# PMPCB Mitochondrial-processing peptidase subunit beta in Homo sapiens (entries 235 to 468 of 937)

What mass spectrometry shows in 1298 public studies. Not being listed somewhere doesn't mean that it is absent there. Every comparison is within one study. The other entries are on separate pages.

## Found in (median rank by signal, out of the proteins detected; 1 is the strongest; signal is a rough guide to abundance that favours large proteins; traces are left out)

* Ewing sarcoma xenograft tumors (Homo sapiens with Mus musculus) — no. 1200 of 5600 (1 study)
* A431 cells — no. 1300 of 6200 (4 studies, 500 to 1600)
* SW480 and SW620 cells — no. 980 of 3700 (1 study)
* MCF10A cells — no. 1100 of 4500 (10 studies, middle half 1000 to 1300)
* colon organoids — no. 1200 of 5400 (2 studies, 1100 to 1300)
* breast cell lines — no. 780 of 2300 (1 study)
* enteroids — no. 1300 of 6300 (1 study)
* CuFi-5 cells — no. 980 of 3700 (1 study)
* Caco-2 cells (Homo sapiens with Severe acute respiratory syndrome coronavirus 2) — no. 1200 of 5100 (4 studies, 860 to 1700)
* RMG-1 cells — no. 820 of 2500 (1 study)
* JHOC-5 cells — no. 1300 of 6900 (2 studies, 1300 to 1400)
* pericytes (Homo sapiens with Severe acute respiratory syndrome coronavirus 2) — no. 1300 of 6500 (1 study)
* Flp-In 293 cells — no. 1400 of 7700 (1 study)
* valve interstitial cells — no. 1400 of 7600 (1 study)
* lentoid bodies — no. 1500 of 8700 (1 study)
* NCM460 cells — no. 600 of 1300 (1 study)
* iPSC-derived neuronal cells — no. 1400 of 7600 (1 study)
* differentiated neurons — no. 930 of 3200 (1 study)
* H9 embryonic stem cells — no. 1100 of 4600 (1 study)
* MEG-01 cells — no. 1400 of 7300 (2 studies, 1100 to 1700)
* RC-K8 cells — no. 1500 of 7800 (1 study)
* U251 cells — no. 1200 of 5400 (3 studies, 940 to 1400)
* AML blasts — no. 1300 of 5800 (2 studies, 890 to 1600)
* internal thoracic artery endothelial cells — no. 910 of 3000 (1 study)
* SW48 cells — no. 970 of 3400 (1 study)
* HEL92.1.7 cells — no. 1300 of 5800 (1 study)
* MOLT-4 cells — no. 1300 of 5600 (2 studies, 940 to 1600)
* pericytes (Homo sapiens with Human immunodeficiency virus 1 with Severe acute respiratory syndrome coronavirus 2) — no. 1400 of 6500 (1 study)
* MV4-11 cells — no. 1300 of 6300 (6 studies, 890 to 1900)
* pluripotent stem cells — no. 1300 of 5600 (1 study)
* CD34+ hematopoietic stem/progenitor cells — no. 1400 of 7000 (1 study)
* DLD-1 cells — no. 1100 of 4200 (8 studies, middle half 960 to 1300)
* NCH82 cells — no. 860 of 2600 (1 study)
* pancreatic neuroendocrine neoplasm — no. 1400 of 7000 (1 study)
* HUVEC — no. 1300 of 6000 (7 studies, 800 to 2400)
* Ramos cells — no. 1100 of 4500 (5 studies, 700 to 1700)
* BJ-5ta cells — no. 1400 of 6400 (1 study)
* ReN-derived astrocytes — no. 820 of 2300 (1 study)
* ovarian carcinoma — no. 1100 of 4400 (1 study)
* Purkinje cells — no. 990 of 3400 (1 study)
* H4 neuroglioma cells — no. 1000 of 3500 (1 study)
* pancreatic stellate cells — no. 1100 of 4200 (1 study)
* C1R cells — no. 810 of 2200 (1 study)
* Calu-3 cells — no. 1500 of 7400 (2 studies, 1100 to 1800)
* endothelial cells — no. 1100 of 4300 (1 study)
* trophoblast stem cells — no. 1200 of 5200 (2 studies, 1200 to 1300)
* SUM159PT cells — no. 1300 of 5600 (6 studies, 800 to 3100)
* mesangial cells — no. 1400 of 6800 (1 study)
* peripheral blood leukemia cells — no. 1300 of 5600 (3 studies, 1200 to 1500)
* liver sinusoidal endothelial cells — no. 1400 of 6800 (1 study)
* CD8+ CAR-T cells — no. 1400 of 6400 (1 study)
* esophagus — no. 1300 of 5800 (3 studies, 1300 to 1800)
* kidney tubulointerstitium — no. 1400 of 6800 (1 study)
* prefrontal cortex — no. 1600 of 8500 (1 study)
* liver metastasis — no. 1500 of 7000 (1 study)
* cervical squamous cell carcinoma cells — no. 1400 of 6300 (1 study)
* HBEC3-KT cells — no. 1200 of 4600 (1 study)
* OCI-AML3 cells — no. 1200 of 4300 (3 studies, 1100 to 1400)
* Caco-2 cells — no. 1200 of 4900 (6 studies, 880 to 3000)
* UMRC-2 cells — no. 860 of 2400 (1 study)
* KM12C cells — no. 1500 of 6800 (1 study)
* MUTZ-3 cells — no. 1100 of 4200 (1 study)
* THP-1 cells — no. 1200 of 4400 (18 studies, middle half 960 to 1400)
* OCI-AML2 cells — no. 1300 of 5200 (2 studies, 1000 to 1500)
* metastatic tumor — no. 810 of 2100 (1 study)
* iPSC-derived retinal pigment epithelium — no. 1500 of 7600 (1 study)
* Hs 578T cells — no. 1400 of 5800 (1 study)
* liver — no. 1200 of 4700 (21 studies, middle half 1100 to 1400)
* PL-21 cells — no. 1400 of 5700 (1 study)
* hTERT RPE-1 cells — no. 1500 of 7100 (3 studies, 1400 to 2000)
* RS4;11 cells — no. 1400 of 5800 (1 study)
* urothelial tumoroids — no. 1100 of 3800 (1 study)
* DU145 cells — no. 1400 of 6200 (2 studies, 1300 to 1600)
* H441 cells — no. 1600 of 7600 (3 studies, 920 to 1700)
* neural progenitor cells — no. 1400 of 6500 (4 studies, 1200 to 2000)
* SCC13 cells — no. 1200 of 4400 (1 study)
* TEX cells — no. 1500 of 6800 (1 study)
* hepatocytes — no. 1100 of 3500 (7 studies, 730 to 1300)
* intestinal epithelial cell monolayers — no. 1300 of 5500 (1 study)
* skin organoid epidermis — no. 1500 of 7100 (1 study)
* testis — no. 1400 of 5700 (1 study)
* retinal pigment epithelium — no. 1500 of 7100 (1 study)
* DKFZ-BT40 cells — no. 1400 of 5600 (1 study)
* OPM-2 cells — no. 1600 of 8100 (1 study)
* HT-1080 cells — no. 1300 of 5000 (5 studies, 620 to 1600)
* IGROV1 cells — no. 1300 of 5200 (1 study)
* chronic lymphocytic leukemia cells — no. 1100 of 3800 (3 studies, 940 to 1300)
* umbilical vein endothelial cells — no. 1400 of 5600 (4 studies, 1000 to 2100)
* PNT1A cells — no. 1300 of 5300 (1 study)
* colon goblet cells — no. 1500 of 6800 (1 study)
* SK-N-BE(2)-C cells — no. 1200 of 4700 (1 study)
* neuroepithelial stem cells — no. 1000 of 3200 (1 study)
* BT-549 cells — no. 1400 of 5900 (4 studies, 1200 to 2600)
* limbal epithelial stem cells — no. 1200 of 4100 (1 study)
* SK-MEL-239 cells — no. 1300 of 4700 (1 study)
* Calu-3 cells (Homo sapiens with Severe acute respiratory syndrome coronavirus 2) — no. 1600 of 7400 (3 studies, 1400 to 1900)
* THP-1 macrophages (Homo sapiens with Vaccinia virus) — no. 1600 of 7200 (1 study)
* melanoma — no. 1600 of 7300 (3 studies, 1500 to 2000)
* NIH:OVCAR-3 cells — no. 1300 of 4900 (1 study)
* 1BR3-hTERT cells — no. 1600 of 7400 (1 study)
* iPSC-derived neurons — no. 1500 of 6800 (6 studies, 790 to 1900)
* HaCaT cells — no. 1200 of 3900 (7 studies, 900 to 1900)
* iPSC-derived midbrain dopaminergic neurons — no. 1500 of 6800 (2 studies)
* iPSC-derived myoblasts — no. 1400 of 5700 (1 study)
* transplanted colon organoids — no. 1300 of 4700 (1 study)
* AGS cells — no. 1300 of 5300 (3 studies, 1200 to 2000)
* KG-1a cells — no. 1400 of 6000 (1 study)
* mesenchymal stem cells — no. 1300 of 4800 (4 studies, 880 to 1800)
* hepatocyte spheroids — no. 1000 of 3200 (3 studies, 960 to 1600)
* BxPC-3 cells — no. 1100 of 3300 (3 studies, 1100 to 1300)
* THP-1 macrophages — no. 1200 of 4000 (10 studies, middle half 990 to 1300)
* HEL cells — no. 1400 of 5500 (1 study)
* JeKo-1 cells — no. 1400 of 5500 (1 study)
* LGG275 astrocytoma cells — no. 1400 of 5300 (1 study)
* peripheral blood AML blasts — no. 1400 of 5500 (1 study)
* COR-L24 cells — no. 1800 of 8500 (1 study)
* glioblastoma cells — no. 1500 of 6400 (5 studies, 750 to 2300)
* A-498 cells — no. 1400 of 5300 (2 studies)
* SCC61 cells — no. 1100 of 3300 (1 study)
* brain microvascular endothelial cells — no. 1300 of 4900 (5 studies, 1000 to 1700)
* differentiated neural progenitor cells — no. 1500 of 5900 (1 study)
* adrenal gland — no. 1500 of 6300 (3 studies, 1400 to 2100)
* KM12SM cells — no. 1600 of 6700 (1 study)
* WM-266-4 cells — no. 950 of 2500 (1 study)
* TT cells — no. 1700 of 8100 (1 study)
* keratinocytes — no. 1200 of 4100 (6 studies, 1000 to 1800)
* NT2-D1 cells — no. 1300 of 4800 (1 study)
* amniotic fluid cells — no. 1000 of 2700 (1 study)
* PC-3 cells — no. 1500 of 5800 (10 studies, middle half 1400 to 1600)
* iPSC-derived cortical neurons — no. 1400 of 5500 (2 studies, 1100 to 1800)
* Huh7 cells (Homo sapiens with Poliovirus) — no. 820 of 1800 (1 study)
* SET-2 cells — no. 1500 of 5900 (1 study)
* A549-hACE2 cells — no. 1600 of 6700 (1 study)
* liver spheroids — no. 1200 of 3700 (2 studies, 800 to 1600)
* adipocytes — no. 1200 of 3700 (2 studies, 590 to 1800)
* HFF-1 cells (Homo sapiens with Human betaherpesvirus 5) — no. 1400 of 5100 (1 study)
* microglia — no. 1700 of 7200 (1 study)
* organotypic epidermis — no. 1600 of 6700 (1 study)
* brainstem organoids — no. 1100 of 3000 (1 study)
* SiHa cells (Homo sapiens with Human papillomavirus type 16) — no. 1200 of 3900 (1 study)
* U937 cells — no. 1400 of 5400 (6 studies, 950 to 1800)
* U2OS cells — no. 1400 of 4800 (20 studies, middle half 1200 to 1500)
* AMO-1 cells — no. 1200 of 3900 (2 studies, 1000 to 1500)
* jejunal mucosa — no. 1600 of 6400 (1 study)
* Burkitt lymphoma tumor — no. 1400 of 4900 (1 study)
* heart left ventricle — no. 1100 of 3100 (5 studies, 710 to 1700)
* HPNE cells — no. 1400 of 4900 (1 study)
* substantia nigra — no. 1400 of 5000 (2 studies, 820 to 2000)
* AsPC-1 cells — no. 1200 of 4000 (3 studies, 1200 to 1400)
* iPSC-derived microglia — no. 1600 of 6500 (3 studies, 1500 to 2000)
* Huh7 cells (Homo sapiens with Dengue virus) — no. 850 of 1800 (1 study)
* KM12L4a cells — no. 1500 of 5600 (1 study)
* brain — no. 1400 of 4700 (5 studies, 910 to 2000)
* synovial membrane — no. 1700 of 7000 (1 study)
* SNU-C5 cells (Homo sapiens with Escherichia coli) — no. 1900 of 9100 (1 study)
* hematopoietic stem cells — no. 1200 of 3500 (1 study)
* CD4+ T cells — no. 1400 of 5200 (4 studies, 840 to 2200)
* BEAS-2B cells — no. 1400 of 5200 (2 studies, 1300 to 1600)
* Huh1 cells — no. 1500 of 5900 (2 studies, 1400 to 1700)
* breast — no. 1600 of 6600 (2 studies, 1500 to 1800)
* cancer-associated fibroblasts — no. 1600 of 6700 (2 studies, 1400 to 1900)
* T24 cells — no. 1100 of 3000 (3 studies, 970 to 1300)
* HMy2.C1R cells — no. 1800 of 7700 (1 study)
* left ventricle myocardium — no. 1100 of 2700 (2 studies, 760 to 1300)
* SNU-C5 cells — no. 1800 of 8000 (1 study)
* LNCaP-abl cells — no. 880 of 1900 (1 study)
* pancreatic stroma — no. 1500 of 5300 (1 study)
* A549 cells (Homo sapiens with Simian adenovirus Y25 with Severe acute respiratory syndrome coronavirus 2) — no. 1600 of 6400 (1 study)
* LM3 cells — no. 1500 of 5300 (1 study)
* A549 cells — no. 1600 of 6300 (26 studies, middle half 1400 to 1800)
* A549-hACE2 cells (Homo sapiens with Severe acute respiratory syndrome coronavirus 2) — no. 1700 of 6700 (1 study)
* midbrain organoids — no. 1600 of 6300 (1 study)
* ChiPS4 cells — no. 1300 of 3900 (1 study)
* BT-20 cells — no. 1600 of 6000 (2 studies, 1500 to 1700)
* NLF cells — no. 1200 of 3600 (1 study)
* T47D cells — no. 1300 of 4300 (8 studies, middle half 1300 to 1500)
* kidney — no. 1200 of 3200 (7 studies, 740 to 4300)
* Panc-1 cells — no. 1600 of 6200 (6 studies, 1200 to 2000)
* A549 cells (Homo sapiens with Influenza A virus) — no. 1700 of 7100 (4 studies, 1400 to 1900)
* NCI-H838 cells — no. 1200 of 3100 (1 study)
* KBM-7 cells — no. 1800 of 7500 (1 study)
* fibroblasts — no. 1600 of 5700 (6 studies, 980 to 2400)
* A673 cells — no. 1600 of 5900 (2 studies, 1400 to 1800)
* LN-229 cells — no. 1100 of 2900 (1 study)
* bone marrow leukemic blasts — no. 970 of 2200 (1 study)
* renal proximal tubular epithelial cells — no. 1800 of 7500 (1 study)
* CD34+ bone marrow cells — no. 1300 of 4100 (1 study)
* white matter — no. 1400 of 4700 (2 studies, 880 to 2000)
* lung microvascular endothelial cells — no. 1400 of 4600 (1 study)
* MRC-5 cells (Homo sapiens with Simian adenovirus Y25 with Severe acute respiratory syndrome coronavirus 2) — no. 1600 of 5900 (1 study)
* SQ20B cells — no. 1200 of 3200 (1 study)
* iPSC-derived podocytes — no. 1200 of 3400 (1 study)
* iPS cells — no. 1200 of 3400 (5 studies, 1100 to 1300)
* low-grade serous ovarian carcinoma cell lines — no. 1600 of 5500 (1 study)
* MRC-5 cells — no. 1600 of 5900 (1 study)
* ALL-SIL cells — no. 1200 of 3300 (1 study)
* exocrine pancreas parenchyma — no. 1600 of 5900 (1 study)
* Hs 766T cells — no. 1000 of 2400 (2 studies, 950 to 1100)
* renal proximal tubular epithelial cells (Homo sapiens with BK polyomavirus) — no. 1800 of 7500 (1 study)
* DAOY cells — no. 1600 of 5900 (2 studies, 1300 to 2000)
* AC16 cells — no. 1700 of 6500 (2 studies, 1500 to 1900)
* A549-ACE2 cells — no. 1600 of 5700 (3 studies, 1100 to 2700)
* fibroblasts (Homo sapiens with human cytomegalovirus) — no. 1700 of 6600 (1 study)
* breast tumor — no. 1400 of 4400 (6 studies, 240 to 1800)
* EA.hy926 cells — no. 1900 of 7900 (2 studies, 1700 to 2200)
* epidermal keratinocytes — no. 1200 of 2900 (3 studies, 880 to 2400)
* T cells — no. 1300 of 3900 (6 studies, 580 to 2000)
* H1975 cells — no. 1200 of 3000 (1 study)
* MDA-MB-468 cells — no. 1600 of 5600 (5 studies, 1100 to 2400)
* coronary artery endothelial cells — no. 1400 of 3900 (4 studies, 880 to 2200)
* osteosarcoma cells — no. 1800 of 7100 (1 study)
* A431/CCKBR cells — no. 1300 of 3500 (1 study)
* VL-17A cells — no. 1700 of 6100 (1 study)
* kidney cortex — no. 1500 of 4600 (2 studies, 1200 to 1800)
* glioblastoma stem cells — no. 1200 of 2900 (2 studies, 1100 to 1300)
* cardiac organoids — no. 1600 of 5200 (2 studies, 1500 to 1700)
* HMEC-1 cells — no. 1300 of 3300 (1 study)
* WPMY-1 cells — no. 1200 of 3100 (1 study)
* ES-2 cells — no. 1500 of 4800 (1 study)
* peripheral blood leukocytes — no. 1400 of 4100 (1 study)
* NB4 cells — no. 1600 of 4900 (2 studies, 1000 to 2100)
* neuroblastoma cells — no. 1400 of 3800 (1 study)
* pancreatic duct-like organoids — no. 1600 of 5200 (2 studies, 1500 to 1700)
* urothelial cells (Homo sapiens with BK polyomavirus) — no. 1900 of 7500 (1 study)
* HSC-6 cells — no. 1300 of 3200 (1 study)
* dermal fibroblasts — no. 1600 of 5300 (10 studies, middle half 1400 to 2200)
* colon cancer cells — no. 1800 of 6100 (1 study)
* hepatocyte-like cells — no. 1300 of 3300 (1 study)
* CCRF-CEM cells — no. 1400 of 3600 (1 study)
* SKOV3-IP1 cells — no. 1800 of 6300 (1 study)
* GP2d cells — no. 1800 of 6200 (1 study)
* PL45 cells — no. 1100 of 2500 (1 study)
* metastatic pancreatic ductal adenocarcinoma tumor — no. 1900 of 7000 (1 study)
* OKF6/TERT1 cells — no. 1500 of 4100 (1 study)